# Proteins in human fetal cerebellar white matter at mid-gestation (FFPE tissue) (1 to 445 of 891)

Cerebellar white matter was cored from formalin-fixed, paraffin-embedded autopsy brains from the peak neurogenic window of mid-gestation (14-16 gestational weeks) that pathologists had judged normal. The cores were deparaffinised, heat-treated to reverse formalin cross-links, digested with trypsin and measured by label-free mass spectrometry. At this age the cerebellar white matter carries growing axons, glial precursors and migrating cells, and myelination has barely begun.

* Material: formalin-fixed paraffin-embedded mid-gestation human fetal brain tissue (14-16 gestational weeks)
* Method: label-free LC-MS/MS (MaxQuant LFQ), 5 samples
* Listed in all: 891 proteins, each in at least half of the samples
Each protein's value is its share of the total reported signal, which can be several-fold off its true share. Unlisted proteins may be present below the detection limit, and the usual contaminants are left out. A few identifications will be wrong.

1. Histone H4 (H4C1)	140000 ppm
2. Histone H2A type 1-B/E (H2AC4/H2AC25)	93000 ppm
3. Histone H2B type 1-C/E/F/G/I (H2BC4/H2BC14/H2BC15/…)	87000 ppm
4. Histone H3.3 (H3-3A)	72000 ppm
5. Actin, cytoplasmic 2 (ACTG1)	65000 ppm
6. Tubulin alpha-1A chain (TUBA1A/TUBA3D/TUBA3C/…)	60000 ppm
7. Albumin (ALB)	30000 ppm
8. Tubulin beta-4B chain (TUBB4B)	24000 ppm
9. Tubulin beta-2B chain (TUBB2B)	19000 ppm
10. Vimentin (VIM)	16000 ppm
11. Dihydropyrimidinase-related protein 2 (DPYSL2)	9100 ppm
12. Ubiquitin-ribosomal protein eL40 fusion protein (UBA52/RPS27A/UBB/…)	8900 ppm
13. Microtubule-associated protein 1B (MAP1B)	8600 ppm
14. Hemoglobin subunit gamma-2 (HBG2)	7700 ppm
15. Dihydropyrimidinase-related protein 3 (DPYSL3)	7400 ppm
16. Heat shock cognate 71 kDa protein (HSPA8)	7300 ppm
17. Peptidyl-prolyl cis-trans isomerase A (PPIA)	7300 ppm
18. Stathmin (STMN1)	6800 ppm
19. Alpha-internexin (INA)	6600 ppm
20. Peroxiredoxin-2 (PRDX2)	6600 ppm
21. Hemoglobin subunit alpha (HBA1)	6400 ppm
22. 14-3-3 protein zeta/delta (YWHAZ)	6100 ppm
23. Tubulin beta-3 chain (TUBB3)	6000 ppm
24. Cytoskeleton-associated protein 5 (CKAP5)	5500 ppm, detected in 3 of 5
25. Pyruvate kinase PKM (PKM)	5300 ppm
26. Tubulin beta chain (TUBB)	4300 ppm
27. Cofilin-1 (CFL1)	4200 ppm
28. Alpha-enolase (ENO1)	3800 ppm
29. ATP synthase F(1) complex subunit alpha, mitochondrial (ATP5F1A)	3700 ppm
30. Creatine kinase B-type (CKB)	3600 ppm
31. Heat shock protein HSP 90-alpha (HSP90AA1)	3500 ppm
32. Calmodulin-3 (CALM3/CALM2/CALM1)	3200 ppm
33. Exportin-2 (CSE1L)	3200 ppm, detected in 3 of 5
34. Glyceraldehyde-3-phosphate dehydrogenase (GAPDH)	3200 ppm
35. Putative elongation factor 1-alpha-like 3 (EEF1A1P5/EEF1A1)	2900 ppm
36. 14-3-3 protein gamma (YWHAG)	2800 ppm
37. Hemoglobin subunit beta (HBB)	2700 ppm
38. Histone H1.4 (H1-4)	2600 ppm
39. Histone H1.5 (H1-5)	2500 ppm
40. Rab GDP dissociation inhibitor alpha (GDI1)	2500 ppm
41. Peroxiredoxin-1 (PRDX1)	2300 ppm
42. Dihydropyrimidinase-related protein 1 (CRMP1)	2200 ppm
43. Fatty acid-binding protein, brain (FABP7)	2200 ppm
44. ATP synthase F(1) complex subunit beta, mitochondrial (ATP5F1B)	2100 ppm
45. Fascin (FSCN1)	2100 ppm
46. Annexin A5 (ANXA5)	2100 ppm
47. Ubiquitin-like modifier-activating enzyme 1 (UBA1)	2000 ppm
48. Heat shock 70 kDa protein 1B (HSPA1B/HSPA1A)	1900 ppm
49. Guanine nucleotide-binding protein G(o) subunit alpha (GNAO1)	1900 ppm
50. Gamma-enolase (ENO2)	1900 ppm
51. Ubiquitin carboxyl-terminal hydrolase isozyme L1 (UCHL1)	1900 ppm
52. Nestin (NES)	1800 ppm
53. Serine/arginine-rich splicing factor 3 (SRSF3)	1800 ppm
54. Fatty acid-binding protein 5 (FABP5)	1800 ppm
55. Spectrin alpha chain, non-erythrocytic 1 (SPTAN1)	1800 ppm
56. Guanine nucleotide-binding protein G(I)/G(S)/G(T) subunit beta-1 (GNB1)	1700 ppm
57. N(G),N(G)-dimethylarginine dimethylaminohydrolase 1 (DDAH1)	1700 ppm
58. Core histone macro-H2A.2 (MACROH2A2)	1700 ppm
59. Triosephosphate isomerase (TPI1)	1600 ppm
60. 14-3-3 protein epsilon (YWHAE)	1600 ppm
61. Transthyretin (TTR)	1500 ppm
62. T-complex protein 1 subunit beta (CCT2)	1500 ppm
63. 14-3-3 protein eta (YWHAH)	1400 ppm
64. Cytoplasmic dynein 1 heavy chain 1 (DYNC1H1)	1400 ppm
65. Dihydropyrimidinase-related protein 5 (DPYSL5)	1400 ppm
66. Spectrin beta chain, non-erythrocytic 1 (SPTBN1)	1400 ppm
67. Heterogeneous nuclear ribonucleoproteins A2/B1 (HNRNPA2B1)	1400 ppm
68. Putative hydrolase DDAH2 (DDAH2)	1300 ppm
69. Contactin-1 (CNTN1)	1300 ppm
70. Tenascin (TNC)	1300 ppm
71. Microtubule-associated protein tau (MAPT)	1300 ppm
72. Platelet-activating factor acetylhydrolase IB subunit alpha1 (PAFAH1B3)	1300 ppm
73. Heterogeneous nuclear ribonucleoprotein K (HNRNPK)	1300 ppm
74. Transitional endoplasmic reticulum ATPase (VCP)	1300 ppm
75. Sodium/potassium-transporting ATPase subunit alpha-3 (ATP1A3)	1300 ppm
76. Drebrin (DBN1)	1300 ppm
77. Alpha-fetoprotein (AFP)	1200 ppm
78. Histone H2A type 1-J (H2AC14/H2AC12/H2AC11/…)	1200 ppm
79. Neural cell adhesion molecule 1 (NCAM1)	1200 ppm
80. 6-phosphogluconolactonase (PGLS)	1200 ppm
81. Phosphoglycerate kinase 1 (PGK1)	1200 ppm
82. Neuronal migration protein doublecortin (DCX)	1100 ppm
83. Dynein light chain roadblock-type 1 (DYNLRB1/DYNLRB2)	1100 ppm
84. Small ribosomal subunit protein uS2 (RPSA)	1100 ppm
85. Ras-related protein Rab-11B (RAB11B/RAB11A)	1100 ppm
86. Eukaryotic initiation factor 4A-II (EIF4A2)	1100 ppm
87. BTB/POZ domain-containing protein KCTD12 (KCTD12)	1100 ppm
88. Actin-related protein 2/3 complex subunit 4 (ARPC4)	1000 ppm
89. F-actin-capping protein subunit alpha-2 (CAPZA2)	1000 ppm
90. Microtubule-associated protein 2 (MAP2)	1000 ppm
91. Neural cell adhesion molecule L1 (L1CAM)	1000 ppm
92. Heterochromatin protein 1-binding protein 3 (HP1BP3)	1000 ppm
93. T-complex protein 1 subunit alpha (TCP1)	1000 ppm
94. Serine/arginine-rich splicing factor 7 (SRSF7)	950 ppm
95. Tropomyosin alpha-3 chain (TPM3)	950 ppm
96. Gelsolin (GSN)	940 ppm
97. Histone H1.2 (H1-2)	940 ppm
98. Phosphatidylethanolamine-binding protein 1 (PEBP1)	930 ppm
99. Histone H1.0 (H1-0)	930 ppm
100. Fructose-bisphosphate aldolase A (ALDOA)	920 ppm
101. Heat shock protein HSP 90-beta (HSP90AB1)	920 ppm
102. Heterogeneous nuclear ribonucleoprotein A1 (HNRNPA1/HNRNPA1L2)	910 ppm
103. Histone H1.3 (H1-3)	910 ppm
104. Ras-related protein Rab-2A (RAB2A/RAB2B)	910 ppm
105. Core histone macro-H2A.1 (MACROH2A1)	900 ppm
106. Transketolase (TKT)	890 ppm
107. Moesin (MSN)	880 ppm
108. Alpha-1-antitrypsin (SERPINA1)	860 ppm
109. L-lactate dehydrogenase A chain (LDHA)	860 ppm
110. Endoplasmic reticulum chaperone BiP (HSPA5)	860 ppm
111. Clathrin heavy chain 1 (CLTC)	840 ppm
112. 10 kDa heat shock protein, mitochondrial (HSPE1)	830 ppm
113. Nucleolin (NCL)	820 ppm
114. RNA-binding motif protein, X chromosome (RBMX/RBMXL1)	810 ppm
115. Prothymosin alpha (PTMA)	810 ppm, detected in 4 of 5
116. Tubulin-specific chaperone A (TBCA)	790 ppm
117. Perforin-1 (PRF1)	790 ppm
118. Small ribosomal subunit protein eS7 (RPS7)	780 ppm
119. L-lactate dehydrogenase B chain (LDHB)	770 ppm
120. Septin-11 (SEPTIN11)	760 ppm
121. Splicing factor, proline- and glutamine-rich (SFPQ)	760 ppm
122. Fructose-bisphosphate aldolase C (ALDOC)	740 ppm
123. Small nuclear ribonucleoprotein Sm D3 (SNRPD3)	740 ppm
124. Small ribosomal subunit protein uS10 (RPS20)	740 ppm
125. Small ribosomal subunit protein uS3 (RPS3)	730 ppm
126. Macrophage migration inhibitory factor (MIF)	720 ppm
127. Heterogeneous nuclear ribonucleoprotein H (HNRNPH1)	700 ppm
128. Histone H2B type 2-E (H2BC21/H2BC11)	700 ppm
129. T-complex protein 1 subunit theta (CCT8)	690 ppm
130. Small ribosomal subunit protein uS4 (RPS9)	690 ppm
131. Small ribosomal subunit protein uS9 (RPS16)	690 ppm
132. Rab GDP dissociation inhibitor beta (GDI2)	670 ppm
133. Lamin-B1 (LMNB1)	670 ppm
134. Elongation factor 2 (EEF2)	660 ppm
135. T-complex protein 1 subunit delta (CCT4)	660 ppm
136. Histone H2A.V (H2AZ2/H2AZ1)	660 ppm
137. Enhancer of rudimentary homolog (ERH)	660 ppm
138. Small nuclear ribonucleoprotein Sm D1 (SNRPD1)	640 ppm
139. Guanine nucleotide-binding protein G(q) subunit alpha (GNAQ)	640 ppm
140. Glial fibrillary acidic protein (GFAP)	630 ppm
141. Serine/arginine-rich splicing factor 1 (SRSF1)	630 ppm
142. Ubiquitin-conjugating enzyme E2 N (UBE2N/UBE2NL)	620 ppm
143. Profilin-1 (PFN1)	610 ppm
144. Malate dehydrogenase, mitochondrial (MDH2)	600 ppm
145. Thymosin beta-10 (TMSB10)	600 ppm
146. Heat shock protein beta-1 (HSPB1)	600 ppm
147. Heterogeneous nuclear ribonucleoproteins C1/C2 (HNRNPC)	600 ppm
148. D-3-phosphoglycerate dehydrogenase (PHGDH)	590 ppm
149. Leucine-rich repeat-containing protein 47 (LRRC47)	580 ppm
150. Heterogeneous nuclear ribonucleoprotein R (HNRNPR)	580 ppm
151. GTP-binding nuclear protein Ran (RAN)	570 ppm
152. Aspartate aminotransferase, cytoplasmic (GOT1)	570 ppm
153. Heterogeneous nuclear ribonucleoprotein H3 (HNRNPH3)	570 ppm
154. Exocyst complex component 3-like protein 4 (EXOC3L4)	560 ppm
155. T-complex protein 1 subunit zeta (CCT6A)	560 ppm
156. T-complex protein 1 subunit gamma (CCT3)	550 ppm
157. Elongation factor 1-gamma (EEF1G)	550 ppm
158. Syntaxin-binding protein 1 (STXBP1)	530 ppm
159. Annexin A6 (ANXA6)	530 ppm
160. Tubulin beta-2A chain (TUBB2A)	520 ppm, detected in 4 of 5
161. Importin subunit beta-1 (KPNB1)	520 ppm
162. Heterogeneous nuclear ribonucleoprotein U (HNRNPU)	520 ppm
163. Ras-related protein Rab-7a (RAB7A)	510 ppm
164. 14-3-3 protein sigma (SFN)	500 ppm, detected in 3 of 5
165. Lamin-B2 (LMNB2)	500 ppm
166. Adenylate kinase isoenzyme 1 (AK1)	490 ppm
167. Immunity-related GTPase family Q protein (IRGQ)	490 ppm
168. Elongation factor 1-delta (EEF1D)	490 ppm
169. Phosphoglycerate mutase 1 (PGAM1/PGAM2)	480 ppm
170. Proteasome subunit beta type-6 (PSMB6)	480 ppm
171. Heterogeneous nuclear ribonucleoprotein D0 (HNRNPD)	470 ppm
172. Ras-related protein Rab-6A (RAB6A)	470 ppm
173. Neurofilament light polypeptide (NEFL)	460 ppm
174. Cytosolic non-specific dipeptidase (CNDP2)	460 ppm
175. Large ribosomal subunit protein uL11 (RPL12)	460 ppm
176. 6-phosphogluconate dehydrogenase, decarboxylating (PGD)	460 ppm
177. Fatty acid synthase (FASN)	450 ppm
178. Protein disulfide-isomerase A3 (PDIA3)	450 ppm
179. Small ribosomal subunit protein uS11 (RPS14)	450 ppm
180. Cullin-associated NEDD8-dissociated protein 1 (CAND1)	440 ppm
181. 60 kDa heat shock protein, mitochondrial (HSPD1)	440 ppm
182. U6 snRNA-associated Sm-like protein LSm3 (LSM3)	440 ppm
183. Puromycin-sensitive aminopeptidase (NPEPPS)	440 ppm
184. Stathmin-2 (STMN2)	440 ppm
185. 14-3-3 protein theta (YWHAQ)	430 ppm
186. Poly(rC)-binding protein 1 (PCBP1)	430 ppm
187. Protein SET (SET/SETSIP)	430 ppm
188. Neutral alpha-glucosidase AB (GANAB)	420 ppm
189. Spliceosome RNA helicase DDX39B (DDX39B/DDX39A)	410 ppm
190. 14 kDa phosphohistidine phosphatase (PHPT1)	410 ppm, detected in 3 of 5
191. Polyadenylate-binding protein 1 (PABPC1)	410 ppm
192. Ankyrin-2 (ANK2)	410 ppm
193. Peroxiredoxin-5, mitochondrial (PRDX5)	410 ppm
194. Ubiquitin carboxyl-terminal hydrolase 5 (USP5)	410 ppm
195. Septin-2 (SEPTIN2)	400 ppm
196. Dihydropyrimidinase-related protein 4 (DPYSL4)	400 ppm
197. Large ribosomal subunit protein uL30 (RPL7)	400 ppm
198. Prolow-density lipoprotein receptor-related protein 1 (LRP1)	400 ppm
199. Peroxiredoxin-6 (PRDX6)	400 ppm
200. Serotransferrin (TF)	390 ppm
201. Tubulin beta-4A chain (TUBB4A)	390 ppm
202. Neurocan core protein (NCAN)	380 ppm
203. Endoplasmin (HSP90B1)	380 ppm
204. X-ray repair cross-complementing protein 6 (XRCC6)	380 ppm
205. Small ribosomal subunit protein eS28 (RPS28)	380 ppm
206. Mitogen-activated protein kinase 1 (MAPK1)	380 ppm
207. Glucose-6-phosphate isomerase (GPI)	380 ppm
208. Neurofilament medium polypeptide (NEFM)	380 ppm
209. Thymosin beta-4 (TMSB4X)	370 ppm
210. MARCKS-related protein (MARCKSL1)	370 ppm
211. V-type proton ATPase subunit B, brain isoform (ATP6V1B2)	370 ppm
212. Large ribosomal subunit protein eL13 (RPL13)	370 ppm
213. Membrane-associated progesterone receptor component 1 (PGRMC1)	370 ppm
214. ProSAAS (PCSK1N)	370 ppm
215. Prohibitin 1 (PHB1)	370 ppm
216. Glutathione S-transferase P (GSTP1)	370 ppm
217. Hemoglobin subunit zeta (HBZ)	360 ppm, detected in 4 of 5
218. Small ribosomal subunit protein uS13 (RPS18)	360 ppm
219. Signal recognition particle 14 kDa protein (SRP14)	360 ppm
220. Programmed cell death protein 5 (PDCD5)	360 ppm
221. Reticulon-4 (RTN4)	360 ppm
222. Serine/threonine-protein phosphatase 2A 65 kDa regulatory subunit A alpha isoform (PPP2R1A)	360 ppm
223. Proteasome subunit alpha type-6 (PSMA6)	350 ppm
224. Large ribosomal subunit protein eL6 (RPL6)	350 ppm
225. Platelet-activating factor acetylhydrolase IB subunit alpha2 (PAFAH1B2)	350 ppm
226. Protein CutA (CUTA)	350 ppm
227. Cellular retinoic acid-binding protein 1 (CRABP1)	350 ppm
228. Interleukin enhancer-binding factor 2 (ILF2)	340 ppm
229. Cytoplasmic FMR1-interacting protein 1 (CYFIP1)	340 ppm
230. Inorganic pyrophosphatase (PPA1)	340 ppm
231. Synaptic vesicle membrane protein VAT-1 homolog (VAT1)	340 ppm
232. Small ribosomal subunit protein RACK1 (RACK1)	340 ppm
233. Secernin-1 (SCRN1)	340 ppm
234. Dynamin-1 (DNM1)	340 ppm
235. Microtubule-associated protein 4 (MAP4)	330 ppm
236. Glutamate dehydrogenase 1, mitochondrial (GLUD1/GLUD2)	330 ppm
237. RuvB-like 2 (RUVBL2)	330 ppm
238. Proteasome subunit beta type-5 (PSMB5)	330 ppm
239. Lamina-associated polypeptide 2, isoforms beta/gamma (TMPO)	330 ppm
240. Large ribosomal subunit protein uL10 (RPLP0/RPLP0P6)	330 ppm
241. Carbonic anhydrase-related protein (CA8)	330 ppm
242. Malate dehydrogenase, cytoplasmic (MDH1)	330 ppm
243. Complement C3 (C3)	330 ppm
244. Large ribosomal subunit protein eL18 (RPL18)	330 ppm
245. Actin, alpha cardiac muscle 1 (ACTC1/ACTA1)	330 ppm, detected in 4 of 5
246. Ras-related protein Rab-1A (RAB1A)	330 ppm
247. Ubiquitin-conjugating enzyme E2 variant 2 (UBE2V2)	330 ppm
248. Serine/threonine-protein kinase DCLK1 (DCLK1)	330 ppm
249. Plectin (PLEC)	320 ppm
250. Glycogen phosphorylase, brain form (PYGB)	320 ppm
251. Probable ATP-dependent RNA helicase DDX17 (DDX17)	320 ppm
252. Coronin-1C (CORO1C)	310 ppm
253. Small ribosomal subunit protein uS15 (RPS13)	310 ppm
254. Ezrin (EZR)	310 ppm
255. Poly [ADP-ribose] polymerase 1 (PARP1)	310 ppm
256. AP-2 complex subunit alpha-1 (AP2A1)	310 ppm
257. Versican core protein (VCAN)	300 ppm
258. V-type proton ATPase catalytic subunit A (ATP6V1A)	300 ppm
259. Phenylalanine--tRNA ligase beta subunit (FARSB)	300 ppm
260. CB1 cannabinoid receptor-interacting protein 1 (CNRIP1)	300 ppm
261. ELAV-like protein 1 (ELAVL1)	300 ppm
262. Large ribosomal subunit protein uL2 (RPL8)	290 ppm
263. T-complex protein 1 subunit epsilon (CCT5)	290 ppm
264. Chronophin (PDXP)	290 ppm
265. Rho GDP-dissociation inhibitor 1 (ARHGDIA)	290 ppm
266. Large ribosomal subunit protein eL31 (RPL31)	290 ppm
267. Matrin-3 (MATR3)	290 ppm
268. Small ribosomal subunit protein uS5 (RPS2)	290 ppm
269. Filamin-A (FLNA)	290 ppm
270. Sodium/potassium-transporting ATPase subunit alpha-1 (ATP1A1)	280 ppm
271. cAMP-dependent protein kinase type II-beta regulatory subunit (PRKAR2B)	280 ppm
272. RNA-binding protein 39 (RBM39)	280 ppm
273. Proteasome subunit alpha type-4 (PSMA4)	280 ppm
274. Dynactin subunit 1 (DCTN1)	280 ppm
275. Poly(rC)-binding protein 2 (PCBP2)	280 ppm
276. Syntaxin-7 (STX7)	270 ppm
277. Alpha-actinin-4 (ACTN4)	270 ppm
278. NSFL1 cofactor p47 (NSFL1C)	270 ppm
279. WD repeat-containing protein 1 (WDR1)	270 ppm
280. Proteasome subunit alpha type-3 (PSMA3)	270 ppm
281. Far upstream element-binding protein 1 (FUBP1)	270 ppm
282. Jupiter microtubule associated homolog 1 (JPT1)	270 ppm
283. AP-2 complex subunit beta (AP2B1)	270 ppm
284. Angiotensinogen (AGT)	270 ppm
285. Nucleoside diphosphate kinase B (NME2/NME2P1)	270 ppm, detected in 4 of 5
286. Guanine nucleotide-binding protein G(I)/G(S)/G(O) subunit gamma-2 (GNG2)	260 ppm, detected in 3 of 5
287. Nucleophosmin (NPM1)	260 ppm
288. Ubiquitin-conjugating enzyme E2 variant 1 (UBE2V1)	260 ppm
289. Paralemmin-1 (PALM)	260 ppm
290. Heat shock 70 kDa protein 4 (HSPA4)	250 ppm
291. Brain acid soluble protein 1 (BASP1)	250 ppm
292. Small ribosomal subunit protein eS8 (RPS8)	250 ppm
293. F-actin-capping protein subunit alpha-1 (CAPZA1)	250 ppm
294. Phenylalanine--tRNA ligase alpha subunit (FARSA)	250 ppm
295. UTP--glucose-1-phosphate uridylyltransferase (UGP2)	250 ppm, detected in 4 of 5
296. Small ribosomal subunit protein eS10 (RPS10/RPS10P5)	250 ppm
297. Serine/arginine-rich splicing factor 10 (SRSF10)	250 ppm
298. Proteasome subunit alpha type-2 (PSMA2)	250 ppm
299. Histone H1.10 (H1-10)	250 ppm
300. RNA-binding protein Nova-2 (NOVA2)	250 ppm
301. Paraspeckle component 1 (PSPC1)	240 ppm
302. ATP synthase peripheral stalk subunit OSCP, mitochondrial (ATP5PO)	240 ppm
303. ADP-ribosylation factor 1 (ARF1/ARF3)	240 ppm
304. Filamin-C (FLNC)	240 ppm
305. Parathymosin (PTMS)	240 ppm, detected in 4 of 5
306. 3-hydroxyacyl-CoA dehydrogenase type-2 (HSD17B10)	240 ppm
307. Cytoplasmic dynein 1 intermediate chain 2 (DYNC1I2)	240 ppm
308. Stress-70 protein, mitochondrial (HSPA9)	240 ppm
309. Destrin (DSTN)	240 ppm
310. Small ribosomal subunit protein eS19 (RPS19)	240 ppm
311. Profilin-2 (PFN2)	240 ppm
312. Small ribosomal subunit protein uS8 (RPS15A)	240 ppm
313. Galectin-3-binding protein (LGALS3BP)	240 ppm
314. Large ribosomal subunit protein uL5 (RPL11)	230 ppm
315. Protein disulfide-isomerase A6 (PDIA6)	230 ppm, detected in 4 of 5
316. ATP-dependent 6-phosphofructokinase, liver type (PFKL)	230 ppm
317. Far upstream element-binding protein 2 (KHSRP)	230 ppm
318. Cathepsin D (CTSD)	230 ppm, detected in 4 of 5
319. Histone-binding protein RBBP4 (RBBP4)	230 ppm
320. Calcium-regulated heat-stable protein 1 (CARHSP1)	230 ppm
321. Activated RNA polymerase II transcriptional coactivator p15 (SUB1)	230 ppm
322. Hexokinase-1 (HK1)	230 ppm
323. Amino acid transporter heavy chain SLC3A2 (SLC3A2)	230 ppm
324. PITH domain-containing protein 1 (PITHD1)	230 ppm
325. Alpha-tubulin N-acetyltransferase 1 (ATAT1)	230 ppm
326. Stress-induced-phosphoprotein 1 (STIP1)	230 ppm
327. Ras-related protein Rab-14 (RAB14)	220 ppm
328. THO complex subunit 4 (ALYREF)	220 ppm
329. Glyoxalase domain-containing protein 4 (GLOD4)	220 ppm
330. Astrocytic phosphoprotein PEA-15 (PEA15)	220 ppm
331. Ras-related protein Rap-1b (RAP1B/RAP1A/RAP1BL)	220 ppm
332. SAP domain-containing ribonucleoprotein (SARNP)	220 ppm
333. Ubiquitin-like FUBI-ribosomal protein eS30 fusion protein (FAU)	220 ppm
334. SH3 domain-binding glutamic acid-rich-like protein 3 (SH3BGRL3)	220 ppm, detected in 4 of 5
335. Heterogeneous nuclear ribonucleoprotein M (HNRNPM)	220 ppm
336. ELAV-like protein 2 (ELAVL2)	210 ppm
337. RNA-binding protein Raly (RALY)	210 ppm
338. Tropomyosin alpha-4 chain (TPM4)	210 ppm
339. Cytosolic acyl coenzyme A thioester hydrolase (ACOT7)	210 ppm
340. Non-selective voltage-gated ion channel VDAC1 (VDAC1)	210 ppm
341. Polypyrimidine tract-binding protein 1 (PTBP1)	210 ppm
342. Small ribosomal subunit protein eS4, X isoform (RPS4X)	210 ppm
343. Transformer-2 protein homolog beta (TRA2B)	210 ppm
344. cAMP-dependent protein kinase catalytic subunit beta (PRKACB)	210 ppm
345. Small nuclear ribonucleoprotein Sm D2 (SNRPD2)	210 ppm, detected in 4 of 5
346. Hsc70-interacting protein (ST13/ST13P4/ST13P5)	200 ppm
347. Bifunctional phosphoribosylaminoimidazole carboxylase/phosphoribosylaminoimidazole succinocarboxamide synthetase (PAICS)	200 ppm
348. Aldo-keto reductase family 1 member B1 (AKR1B1)	200 ppm
349. High mobility group protein B1 (HMGB1/HMGB1P1)	200 ppm
350. Protein lin-7 homolog C (LIN7C/LIN7A)	200 ppm
351. Complement C4-A (C4A/C4B)	200 ppm, detected in 4 of 5
352. Small ribosomal subunit protein uS17 (RPS11)	200 ppm
353. Neurofascin (NFASC)	200 ppm, detected in 3 of 5
354. Sodium/potassium-transporting ATPase subunit beta-1 (ATP1B1)	200 ppm, detected in 4 of 5
355. DNA repair nuclease/redox regulator APEX1 (APEX1)	200 ppm
356. Proteasome subunit alpha type-5 (PSMA5)	200 ppm
357. Band 4.1-like protein 1 (EPB41L1)	200 ppm
358. Serine/threonine-protein phosphatase 2A 56 kDa regulatory subunit epsilon isoform (PPP2R5E)	200 ppm, detected in 4 of 5
359. Prohibitin-2 (PHB2)	200 ppm
360. Large ribosomal subunit protein eL30 (RPL30)	200 ppm
361. Nascent polypeptide-associated complex subunit alpha (NACA)	200 ppm
362. Diphosphoinositol polyphosphate phosphohydrolase 1 (NUDT3)	200 ppm
363. Neuronal-specific septin-3 (SEPTIN3)	200 ppm
364. Parkinson disease protein 7 (PARK7)	190 ppm
365. Transgelin-3 (TAGLN3)	190 ppm
366. Ras-related C3 botulinum toxin substrate 3 (RAC3/RAC2)	190 ppm
367. Nucleosome assembly protein 1-like 4 (NAP1L4)	190 ppm
368. Voltage-dependent calcium channel subunit alpha-2/delta-1 (CACNA2D1)	190 ppm
369. Neuromodulin (GAP43)	190 ppm
370. Calnexin (CANX)	190 ppm
371. RuvB-like 1 (RUVBL1)	190 ppm
372. Cystatin-B (CSTB)	190 ppm
373. Alpha-adducin (ADD1)	190 ppm
374. ATP synthase F(1) complex subunit delta, mitochondrial (ATP5F1D)	190 ppm
375. Serine/threonine-protein kinase OSR1 (OXSR1)	190 ppm
376. N-acetyl-D-glucosamine kinase (NAGK)	190 ppm
377. Dynamin-1-like protein (DNM1L)	190 ppm
378. Adenosylhomocysteinase 3 (AHCYL2)	180 ppm
379. Prefoldin subunit 1 (PFDN1)	180 ppm
380. Dihydrolipoyllysine-residue succinyltransferase component of 2-oxoglutarate dehydrogenase complex, mitochondrial (DLST)	180 ppm
381. Tubulin alpha-1B chain (TUBA1B)	180 ppm, detected in 4 of 5
382. Large ribosomal subunit protein eL22 (RPL22)	180 ppm
383. Transaldolase (TALDO1)	180 ppm
384. Serine--tRNA ligase, cytoplasmic (SARS1)	180 ppm
385. Adenosine 5'-monophosphoramidase HINT1 (HINT1)	180 ppm
386. Small ribosomal subunit protein eS1 (RPS3A)	180 ppm
387. Cold-inducible RNA-binding protein (CIRBP)	180 ppm
388. Vesicle-fusing ATPase (NSF)	180 ppm
389. Small ribosomal subunit protein uS7 (RPS5)	180 ppm
390. Thioredoxin (TXN)	180 ppm
391. Myosin-10 (MYH10)	180 ppm
392. Glypican-2 (GPC2)	180 ppm, detected in 4 of 5
393. Syntaxin-1B (STX1B)	180 ppm
394. PC4 and SFRS1-interacting protein (PSIP1)	180 ppm
395. Thymosin beta-15B (TMSB15B/TMSB15A)	170 ppm, detected in 3 of 5
396. Ras-related protein Rab-5C (RAB5C)	170 ppm
397. Carbonyl reductase [NADPH] 1 (CBR1)	170 ppm, detected in 4 of 5
398. Eukaryotic translation initiation factor 5A-1 (EIF5A/EIF5A2)	170 ppm
399. Ras-related protein Rab-18 (RAB18)	170 ppm
400. Septin-7 (SEPTIN7)	170 ppm
401. Leukocyte surface antigen CD47 (CD47)	170 ppm, detected in 3 of 5
402. Glia maturation factor beta (GMFB)	170 ppm
403. Polyadenylate-binding protein 2 (PABPN1/BCL2L2)	170 ppm
404. Ras-related protein Rab-10 (RAB10)	170 ppm
405. Clusterin (CLU)	170 ppm
406. Acylphosphatase-1 (ACYP1)	170 ppm
407. Kinesin-like protein KIF2A (KIF2A)	170 ppm
408. Fibronectin (FN1)	170 ppm
409. Excitatory amino acid transporter 1 (SLC1A3)	170 ppm, detected in 4 of 5
410. Small ribosomal subunit protein uS12 (RPS23)	170 ppm
411. Aconitate hydratase, mitochondrial (ACO2)	170 ppm
412. ATP-dependent RNA helicase A (DHX9)	170 ppm
413. Vesicle-associated membrane protein-associated protein B/C (VAPB)	170 ppm
414. Dolichyl-diphosphooligosaccharide--protein glycosyltransferase subunit 1 (RPN1)	160 ppm
415. Myosin light polypeptide 6 (MYL6)	160 ppm
416. GTPase KRas (KRAS)	160 ppm
417. Coronin-1A (CORO1A)	160 ppm
418. Aldo-keto reductase family 1 member A1 (AKR1A1)	160 ppm
419. Annexin A2 (ANXA2/ANXA2P2)	160 ppm
420. Acyl-CoA-binding protein (DBI)	160 ppm, detected in 3 of 5
421. Inositol monophosphatase 1 (IMPA1)	160 ppm, detected in 4 of 5
422. Immunoglobulin superfamily member 3 (IGSF3)	160 ppm
423. Transcription intermediary factor 1-beta (TRIM28)	160 ppm, detected in 4 of 5
424. U6 snRNA-associated Sm-like protein LSm2 (LSM2)	160 ppm
425. Alpha-2-HS-glycoprotein (AHSG)	160 ppm
426. Glutathione synthetase (GSS)	160 ppm
427. CAP-Gly domain-containing linker protein 2 (CLIP2)	160 ppm
428. F-actin-capping protein subunit beta (CAPZB)	160 ppm, detected in 4 of 5
429. Centrosomal protein of 170 kDa (CEP170)	160 ppm
430. dCTP pyrophosphatase 1 (DCTPP1)	160 ppm
431. Adenosylhomocysteinase (AHCY)	150 ppm, detected in 4 of 5
432. Heterogeneous nuclear ribonucleoprotein Q (SYNCRIP)	150 ppm
433. Guanine nucleotide-binding protein G(s) subunit alpha isoforms short (GNAS)	150 ppm
434. Tubulin-folding cofactor B (TBCB)	150 ppm
435. Ubiquitin-like protein NEDD8 (NEDD8)	150 ppm
436. Proline-rich protein 36 (PRR36)	150 ppm
437. Tropomyosin alpha-1 chain (TPM1)	150 ppm
438. Synemin (SYNM)	150 ppm
439. 4-trimethylaminobutyraldehyde dehydrogenase (ALDH9A1)	150 ppm
440. Serine/threonine-protein phosphatase 2B catalytic subunit beta isoform (PPP3CB)	150 ppm
441. Delta(3,5)-Delta(2,4)-dienoyl-CoA isomerase, mitochondrial (ECH1)	150 ppm, detected in 4 of 5
442. ELAV-like protein 3 (ELAVL3)	150 ppm, detected in 4 of 5
443. Septin-5 (SEPTIN5)	150 ppm
444. Protein AMBP (AMBP)	140 ppm
445. Ras-related protein Rab-6B (RAB6B)	140 ppm

Histones, actin and tubulins dominate, alongside the radial-glial proteins vimentin and FABP7 and immature neuronal proteins such as DPYSL2/3, stathmin, alpha-internexin and tubulin beta-3. Fetal haemoglobin gamma and albumin point to blood retained in the tissue.